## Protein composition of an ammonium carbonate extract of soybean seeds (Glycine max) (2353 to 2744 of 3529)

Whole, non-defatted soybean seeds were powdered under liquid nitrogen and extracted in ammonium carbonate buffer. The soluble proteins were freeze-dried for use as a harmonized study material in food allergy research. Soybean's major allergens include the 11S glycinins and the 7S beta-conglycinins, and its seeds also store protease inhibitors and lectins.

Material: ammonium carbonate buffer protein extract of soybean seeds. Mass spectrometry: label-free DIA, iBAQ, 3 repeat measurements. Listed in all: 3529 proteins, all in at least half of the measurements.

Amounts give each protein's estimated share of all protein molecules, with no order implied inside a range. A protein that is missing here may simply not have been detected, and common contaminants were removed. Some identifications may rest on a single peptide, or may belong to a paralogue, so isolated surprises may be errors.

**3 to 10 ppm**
gene_or_accession	protein_name
I1JAP5	Protein CDI
LOC100170739	Citrate synthase
LOC100499929	Cytochrome c domain-containing protein
LOC100779281	DHHA1 domain-containing protein
LOC100782242	Clp R domain-containing protein
LOC100800151	Protein ROOT HAIR DEFECTIVE 3 homolog
LOC100805602	Ubiquitin carboxyl-terminal hydrolase
LOC100809071	mannitol dehydrogenase
LOC100814031	Peroxisomal and mitochondrial division factor 2

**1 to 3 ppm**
gene_or_accession	description
A0A0B4PJM3	beta-glucosidase
A0A0R0E240	CBM20 domain-containing protein
A0A0R0EB49	Thioredoxin domain-containing protein
A0A0R0ECX9	Glycerol-3-phosphate dehydrogenase
A0A0R0EHK7	Purple acid phosphatase
A0A0R0EJ07	glutamate synthase (NADH)
A0A0R0EPX9	Transcription factor CBF/NF-Y/archaeal histone domain-containing protein
A0A0R0EQE1	TLDc domain-containing protein
A0A0R0ETH2	NADP-dependent oxidoreductase domain-containing protein
A0A0R0F5U2	Uncharacterized protein
A0A0R0F8V6	Sialidase domain-containing protein
A0A0R0FEV7	Leucine carboxyl methyltransferase 1 homolog
A0A0R0FSJ3	3'-5' exonuclease domain-containing protein
A0A0R0G544	BZIP transcription factor
A0A0R0G8E1	starch synthase
A0A0R0G8J2	Microtubule-associated protein MAP65-1a
A0A0R0GEJ0	Plant heme peroxidase family profile domain-containing protein
A0A0R0GGA5	Ubiquitin-like domain-containing protein
A0A0R0GL93	non-specific serine/threonine protein kinase
A0A0R0GNK5	Pantothenate kinase 2
A0A0R0GP07	Uncharacterized protein
A0A0R0GRR3	Large ribosomal subunit protein uL11m
A0A0R0GTN8	4-hydroxy-4-methyl-2-oxoglutarate aldolase
A0A0R0GU41	Peptide-methionine (R)-S-oxide reductase
A0A0R0GWU7	Dolichol-phosphate mannosyltransferase subunit 1
A0A0R0H2V7	Enoyl reductase (ER) domain-containing protein
A0A0R0H3C2	NEDD8-activating enzyme E1 regulatory subunit
A0A0R0HB25	Long-chain-fatty-acid--CoA ligase
A0A0R0HCP4	(S)-hydroxynitrile lyase
A0A0R0HEI5	Uncharacterized protein
A0A0R0HHA9	NADP-dependent oxidoreductase domain-containing protein
A0A0R0HLF5	LanC-like protein GCL1
A0A0R0HTJ4	Beta-mannosidase
A0A0R0HY16	Short-chain dehydrogenase TIC 32, chloroplastic
A0A0R0I0E5	Inosine triphosphate pyrophosphatase
A0A0R0I6T9	Uncharacterized protein
A0A0R0ICH7	K Homology domain-containing protein
A0A0R0ID57	4-hydroxy-4-methyl-2-oxoglutarate aldolase
A0A0R0IGS3	HMG box domain-containing protein
A0A0R0IHF9	Tubulin beta chain
A0A0R0IKU5	Vacuolar protein 14 C-terminal Fig4-binding domain-containing protein
A0A0R0J2L9	GrpE protein homolog
A0A0R0J415	RNA helicase
A0A0R0J475	Dipeptidylpeptidase IV N-terminal domain-containing protein
A0A0R0JC26	Mitogen-activated protein kinase
A0A0R0JEV8	isoamylase
A0A0R0JJL1	DUF4057 domain-containing protein
A0A0R0JPC5	methionyl-tRNA formyltransferase
A0A0R0JWB4	NAD(P)-binding domain-containing protein
A0A0R0JWN2	YTH domain-containing family protein
A0A0R0JYG7	Protein kinase domain-containing protein
A0A0R0JZP8	Uncharacterized protein
A0A0R0K1H2	Importin N-terminal domain-containing protein
A0A0R0K2N5	Translation initiation factor eIF2B subunit gamma
A0A0R0K554	indole-3-pyruvate monooxygenase
A0A0R0K8E0	AMP-dependent synthetase/ligase domain-containing protein
A0A0R0KET3	DUF4110 domain-containing protein
A0A0R0KP81	C3H1-type domain-containing protein
A0A0R0KZN7	RRM domain-containing protein
A0A0R0L2F3	ubiquitinyl hydrolase 1
A0A0R0L386	Lipid-binding serum glycoprotein C-terminal domain-containing protein
A0A0R0L716	CobW C-terminal domain-containing protein
A0A0R0LCV7	peptidylprolyl isomerase
A0A0R4J3Q0	fructose-bisphosphatase
A0A0R4J478	Uncharacterized protein
A0A0R4J4G1	AP2/ERF domain-containing protein
A0A368UHK1	RRM domain-containing protein
C6SVK9	Auxin-repressed protein
C6SVQ5	CASP-like protein 1D2
C6SWW6	Uncharacterized protein
C6SYN6	N-acetyltransferase domain-containing protein
C6SYP6	30S ribosomal protein 3, chloroplastic
C6SZI1	AD domain-containing protein
C6T030	Uncharacterized protein
C6T0S3	H15 domain-containing protein
C6T977	ADP/ATP translocase
C6T9P8	Golgi to ER traffic protein 4 homolog
C6T9S3	mRNA-decapping enzyme-like protein
C6T9S5	RNA-binding protein Luc7-like 2
C6T9V4	CTLH domain-containing protein
C6TCQ1	protein-serine/threonine phosphatase
C6TEN8	folate gamma-glutamyl hydrolase
C6TER0	Thiamine pyrophosphokinase
C6TEY7	Ubiquitin thioesterase
C6TGL6	Transmembrane protein 33 homolog
C6TI83	BURP domain-containing protein
C6TKZ5	Anamorsin homolog
C6TNX5	NECAP PHear domain-containing protein
C6ZJZ1	Glycosyltransferase
CHLI	Magnesium-chelatase subunit ChlI, chloroplastic
CYP14	Peptidyl-prolyl cis-trans isomerase
CYP7	Peptidyl-prolyl cis-trans isomerase
F4ZZ26	1-deoxy-D-xylulose-5-phosphate reductoisomerase
fusA2/fusA1	Elongation factor G-2, chloroplastic
GLYMA_01G245600	DNAJ-containing protein X-domain domain-containing protein
GLYMA_03G042000	Alpha-D-phosphohexomutase alpha/beta/alpha domain-containing protein
GLYMA_04G221900	S1 motif domain-containing protein
GLYMA_05G046900	argininosuccinate synthase
GLYMA_05G171400	DNA damage-binding protein 1
GLYMA_06G114700	protein disulfide-isomerase
GLYMA_06G292800	DUF1421 domain-containing protein
GLYMA_06G319600	Leucine-rich repeat-containing N-terminal plant-type domain-containing protein
GLYMA_07G015700	Malic enzyme
GLYMA_08G042400	Histidine--tRNA ligase, cytoplasmic
GLYMA_09G177500	H15 domain-containing protein
GLYMA_09G233900	GDSL esterase/lipase
GLYMA_11G165000	Transcription initiation factor TFIID subunit 15b
GLYMA_12G224800	Proton pump-interactor 1
GLYMA_13G027600	ubiquitinyl hydrolase 1
GLYMA_13G072500	Nudix hydrolase domain-containing protein
GLYMA_13G318200	Uncharacterized protein
GLYMA_14G030000	Peptidase A1 domain-containing protein
GLYMA_14G173500	Lipoxygenase domain-containing protein
GLYMA_19G258500	Cytochrome b5 heme-binding domain-containing protein
GLYMA_20G054600	ubiquitinyl hydrolase 1
GLYMA_20G249700	DNA repair RAD52-like protein 2, chloroplastic
GMP1	mannose-1-phosphate guanylyltransferase
GSTF13	glutathione transferase
HSP18.5-C	18.5 kDa class I heat shock protein
I1J4E1	Uncharacterized protein
I1J553	MHD domain-containing protein
I1J785	BAHD acyltransferase DCR
I1J8A4	Thioredoxin reductase
I1J9N5	Uncharacterized protein
I1JAQ7	NADH:flavin oxidoreductase/NADH oxidase N-terminal domain-containing protein
I1JBG1	SMP-30/Gluconolactonase/LRE-like region domain-containing protein
I1JCF9	26S proteasome non-ATPase regulatory subunit 4 homolog
I1JD91	IST1-like protein
I1JDN1	ATP-dependent Clp protease proteolytic subunit
I1JE70	EF-hand domain-containing protein
I1JEH5	RRM domain-containing protein
I1JFF3	RRM domain-containing protein
I1JGX0	Phosphoribosylaminoimidazole-succinocarboxamide synthase, chloroplastic
I1JGX7	F-box domain-containing protein
I1JJE3	Vta1/callose synthase N-terminal domain-containing protein
I1JKN1	Myeloid leukemia factor
I1JMV0	Uncharacterized protein
I1JPL2	J domain-containing protein
I1JQG2	Uncharacterized protein
I1JQQ6	J domain-containing protein
I1JQT5	Carbohydrate-binding-like fold protein
I1JUT3	AB hydrolase-1 domain-containing protein
I1JVA6	RRM domain-containing protein
I1JXJ6	CBS domain-containing protein
I1JYJ0	RRM domain-containing protein
I1JZ49	Aldehyde dehydrogenase domain-containing protein
I1JZI4	RRM domain-containing protein
I1JZN0	ribulose-phosphate 3-epimerase
I1K0B0	Purple acid phosphatase
I1K0K8	Seed maturation protein PM40
I1K0Q2	Uncharacterized protein
I1K1P2	Large ribosomal subunit protein uL22c
I1K3E1	Transmembrane protein 214-A
I1K449	SH3 domain-containing protein
I1K506	phosphoribosylformylglycinamidine cyclo-ligase
I1K547	Enoyl reductase (ER) domain-containing protein
I1K926	LisH domain-containing protein
I1KIT8	DUF538 family protein
I1KJA0	Putative 3,4-dihydroxy-2-butanone kinase
I1KQM0	TPR repeat-containing thioredoxin TDX
I1KSA4	DUF538 family protein
I1KTD7	RRM domain-containing protein
I1KTX6	Defective in cullin neddylation protein
I1KU18	Nitrile-specifier protein 5
I1L090	Endoglucanase
I1L1E2	K Homology domain-containing protein
I1L1H2	Histone-binding protein RBBP4-like N-terminal domain-containing protein
I1L5H8	Luc7-like protein 3
I1L5S5	Zinc finger PHD-type domain-containing protein
I1L653	Trafficking protein particle complex subunit 2-like protein
I1L6A0	W2 domain-containing protein
I1L6D2	Protein LUTEIN DEFICIENT 5, chloroplastic
I1L6V1	Transducin beta-like protein 2
I1L9C6	AB hydrolase-1 domain-containing protein
I1LAK9	Hydroxyethylthiazole kinase
I1LCC3	Electron transfer flavoprotein subunit beta
I1LFG0	CN hydrolase domain-containing protein
I1LJJ5	Proteasome assembly chaperone 2
I1LMN5	Sedoheptulose-1,7-bisphosphatase, chloroplastic
I1LNN8	TMEM205-like domain-containing protein
I1LT30	CID domain-containing protein
I1LTI8	4-hydroxy-3-methylbut-2-en-1-yl diphosphate synthase
I1LV52	MORF/ORRM1/DAG-like MORF domain-containing protein
I1M375	Proton pump-interactor 1
I1M3K1	Ras-related protein Rab11D
I1M3M4	Ketol-acid reductoisomerase
I1M6R8	peptide-methionine (S)-S-oxide reductase
I1M753	Peptidyl-prolyl cis-trans isomerase
I1M9P8	glucan endo-1,3-beta-D-glucosidase
I1M9V9	L-arabinokinase
I1MBZ0	4-coumarate--CoA ligase-like 5
I1MEG7	Acetolactate synthase
I1MJ29	(S)-2-hydroxy-acid oxidase
I1MLN7	Nop domain-containing protein
I1MP04	Laccase
I1MTB4	Strictosidine synthase conserved region domain-containing protein
I1MZ89	Folylpolyglutamate synthase
I1N3Z3	isopentenyl-diphosphate Delta-isomerase
I1NF61	Thioredoxin domain-containing protein
I1NFV5	Uncharacterized protein
I1NHC9	Golgi to ER traffic protein 4 homolog
I7DM41	Ferritin
infA	Translation initiation factor IF-1, chloroplastic
ITPK1	Inositol-tetrakisphosphate 1-kinase 1
K4FW35	Serine hydroxymethyltransferase
K7KS35	glutathione transferase
K7L425	PHD finger protein ALFIN-LIKE
K7LB21	SUI1 domain-containing protein
K7LR08	Uncharacterized protein
K7M034	BED-type domain-containing protein
K7MCM1	Protein kinase domain-containing protein
K7MMF4	ATP synthase protein MI25
LOC100305741	Large ribosomal subunit protein uL29c
LOC100305898	Small ribosomal subunit protein uS7 domain-containing protein
LOC100305932	Ferredoxin
LOC100305969	PHD finger-like domain-containing protein 5B
LOC100306615	Uncharacterized protein
LOC100499956	Nudix hydrolase domain-containing protein
LOC100500128	Amidohydrolase-related domain-containing protein
LOC100500273	HD/PDEase domain-containing protein
LOC100500425	Pantoate--beta-alanine ligase
LOC100526964	Mitochondrial import inner membrane translocase subunit
LOC100527238	UVR domain-containing protein
LOC100527258	Thioredoxin domain-containing protein
LOC100527508	Thioredoxin domain-containing protein
LOC100527653	7,8-dihydroneopterin aldolase
LOC100775446	Peptidase A1 domain-containing protein
LOC100775837	Peroxidase
LOC100776268	AAA+ ATPase domain-containing protein
LOC100777000	UBX domain-containing protein
LOC100777293	Uncharacterized protein
LOC100777460	Actin
LOC100777464	DUF1421 domain-containing protein
LOC100777567	Uncharacterized protein
LOC100777747	VHS domain-containing protein
LOC100777777	DNA/pantothenate metabolism flavoprotein C-terminal domain-containing protein
LOC100777953	Glycosyl hydrolase family 13 catalytic domain-containing protein
LOC100778397	Strictosidine synthase conserved region domain-containing protein
LOC100778701	C3H zinc finger protein
LOC100779218	UBA domain-containing protein
LOC100779224	glucan endo-1,3-beta-D-glucosidase
LOC100779559	Ultraviolet-B receptor UVR8-like
LOC100779751	Eukaryotic translation initiation factor 3 subunit C
LOC100779813	Alpha/beta hydrolase fold-3 domain-containing protein
LOC100780082	fructokinase
LOC100780824	Adenylyl cyclase-associated protein
LOC100780914	Cytochrome b5 heme-binding domain-containing protein
LOC100781100	Eukaryotic translation initiation factor 3 subunit I
LOC100781250	Pyruvate dehydrogenase E1 component subunit alpha
LOC100781350	serine--tRNA ligase
LOC100781518	Protein transport protein SEC23
LOC100781592	J domain-containing protein
LOC100781659	indole-3-acetaldehyde oxidase
LOC100782177	Alliinase C-terminal domain-containing protein
LOC100782224	Remorin C-terminal domain-containing protein
LOC100782401	Pectin acetylesterase
LOC100782688	3-isopropylmalate dehydratase
LOC100783191	SNU114 homolog
LOC100783456	Conserved oligomeric Golgi complex subunit 1
LOC100783753	Saccharopine dehydrogenase NADP binding domain-containing protein
LOC100785130	Importin N-terminal domain-containing protein
LOC100785260	Coatomer subunit delta
LOC100785536	Beta-hexosaminidase
LOC100786016	La protein 1
LOC100786288	SAP domain-containing protein
LOC100788066	small monomeric GTPase
LOC100788184	Acyl-CoA dehydrogenase IBR3
LOC100788347	Probable N-acetyl-gamma-glutamyl-phosphate reductase, chloroplastic
LOC100788765	HP domain-containing protein
LOC100788825	Cytochrome b5 heme-binding domain-containing protein
LOC100788902	SH3 domain-containing protein
LOC100789362	Coatomer subunit gamma
LOC100790952	Succinate--CoA ligase
LOC100791384	Abscisic acid receptor PYR1
LOC100791456	Beta-galactosidase
LOC100791570	RRM domain-containing protein
LOC100791896	Prohibitin
LOC100791933	Aminotransferase class I/classII large domain-containing protein
LOC100792158	DNA/RNA-binding protein Alba-like domain-containing protein
LOC100792329	Adenylosuccinate synthetase, chloroplastic
LOC100792645	Carboxypeptidase
LOC100793021	4-alpha-glucanotransferase
LOC100793361	ABC-type xenobiotic transporter
LOC100793405	Enoyl reductase (ER) domain-containing protein
LOC100793964	Electron transfer flavoprotein subunit alpha
LOC100794696	Uncharacterized protein
LOC100794878	Dynamin-related protein 1E
LOC100795399	NAD-dependent epimerase/dehydratase domain-containing protein
LOC100796432	Exocyst complex component
LOC100796614	ATP-dependent 6-phosphofructokinase
LOC100796626	Glycosyltransferase
LOC100796793	Galactokinase
LOC100797229	H15 domain-containing protein
LOC100797426	SHSP domain-containing protein
LOC100797487	J domain-containing protein
LOC100797738	Translation elongation factor IF5A C-terminal domain-containing protein
LOC100797748	Eukaryotic translation initiation factor 3 subunit E
LOC100797950	Protein-lysine N-methyltransferase GLYMA_18G292800
LOC100798014	Aminopeptidase
LOC100798241	Uncharacterized protein
LOC100798459	Triosephosphate isomerase, chloroplastic
LOC100799136	D-isomer specific 2-hydroxyacid dehydrogenase NAD-binding domain-containing protein
LOC100799213	NAD-dependent epimerase/dehydratase domain-containing protein
LOC100799217	Uncharacterized protein
LOC100800193	Large ribosomal subunit protein uL5c
LOC100800213	Pre-mRNA-processing factor 19
LOC100800253	Nucleoside phosphorylase domain-containing protein
LOC100800402	F-box domain-containing protein
LOC100800947	Uncharacterized protein
LOC100801044	Translation initiation factor eIF2B subunit beta
LOC100801168	Cyclase
LOC100801376	Ubiquinone biosynthesis protein
LOC100801514	BZIP domain-containing protein
LOC100801720	amidophosphoribosyltransferase
LOC100801986	DUF3143 domain-containing protein
LOC100802135	glucan endo-1,3-beta-D-glucosidase
LOC100802469	Coatomer subunit beta
LOC100802665	Histidinol dehydrogenase, chloroplastic
LOC100802685	Lipoxygenase
LOC100803164	Phytocyanin domain-containing protein
LOC100803176	dihydrolipoyl dehydrogenase
LOC100803204	aspartate kinase
LOC100803388	ESCRT-II complex subunit VPS25
LOC100804064	asparagine--tRNA ligase
LOC100804429	Pyrophosphate--fructose 6-phosphate 1-phosphotransferase subunit beta
LOC100804559	Heat shock 70 kDa protein, mitochondrial
LOC100804713	Scaffold protein Nfu/NifU N-terminal domain-containing protein
LOC100804714	Strictosidine synthase conserved region domain-containing protein
LOC100805110	Hyaluronan/mRNA-binding protein domain-containing protein
LOC100805227	Carboxypeptidase
LOC100805259	J domain-containing protein
LOC100805278	Uncharacterized protein
LOC100805955	chitinase
LOC100806107	Glucose-6-phosphate 1-dehydrogenase
LOC100806392	PDZ domain-containing protein
LOC100806545	Malic enzyme
LOC100806647	Alpha-mannosidase
LOC100807221	Peptidase A1 domain-containing protein
LOC100807481	Kinesin-like calmodulin-binding protein
LOC100807752	Dynamin-related protein 3A
LOC100807800	Ubiquinone biosynthesis monooxygenase COQ6, mitochondrial
LOC100808610	Fe2OG dioxygenase domain-containing protein
LOC100808899	Pterin-binding domain-containing protein
LOC100809212	Tubulin-tyrosine ligase
LOC100809968	HP domain-containing protein
LOC100810004	glucan endo-1,3-beta-D-glucosidase
LOC100811738	Nuclear cap-binding protein subunit 1
LOC100812607	Adenosine deaminase domain-containing protein
LOC100812681	acylaminoacyl-peptidase
LOC100812790	Fumarylacetoacetase
LOC100813175	FAD-binding PCMH-type domain-containing protein
LOC100813307	Vacuolar protein sorting-associated protein 26A
LOC100813840	MBD domain-containing protein
LOC100814116	Thioredoxin domain-containing protein
LOC100814941	glycerophosphodiester phosphodiesterase
LOC100814949	Trafficking protein particle complex subunit 11 domain-containing protein
LOC100815246	Enoyl reductase (ER) domain-containing protein
LOC100815333	Neurochondrin
LOC100816629	DUF7733 domain-containing protein
LOC100816894	Clustered mitochondria protein homolog
LOC100816956	NADH dehydrogenase [ubiquinone] 1 alpha subcomplex assembly factor 3
LOC100816978	galactinol--sucrose galactosyltransferase
LOC100817179	Dolichyl-diphosphooligosaccharide--protein glycosyltransferase subunit 1
LOC100817266	Phosphotransferase
LOC100817492	E1 ubiquitin-activating enzyme
LOC100817537	Subtilisin-like protease
LOC100817795	Casein kinase II subunit alpha
LOC100818755	ATP-dependent 6-phosphofructokinase
LOC100818831	Importin N-terminal domain-containing protein
LOC100819162	Delta(3)-Delta(2)-enoyl-CoA isomerase
LOC100819714	Glycine cleavage system P protein
LOC100819739	CCT-theta
LOC100820099	Serine/threonine-protein phosphatase 5
LOC100820539	Beta-galactosidase
LOC106797124	Short-chain dehydrogenase/reductase
LOC110991261	RNA helicase
LOC548030	Glutathione S-transferase
P26690	NAD(P)H-dependent 6'-deoxychalcone synthase
pGmPM18	35 kDa seed maturation protein
Q9ATY0	Truncated Kunitz trypsin inhibitor
rpoA	DNA-directed RNA polymerase subunit alpha
SACPD B	Acyl-[acyl-carrier-protein] desaturase
TUBG2	Tubulin gamma chain